## 6-Methyluracil

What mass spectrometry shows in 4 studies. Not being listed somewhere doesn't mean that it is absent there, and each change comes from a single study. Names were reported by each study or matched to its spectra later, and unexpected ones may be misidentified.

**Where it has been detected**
skeletal muscle (Bos taurus): 1 study
heart left ventricle (Mus musculus): 1 study
liver (Rattus norvegicus): 1 study
liver (Sus scrofa): 1 study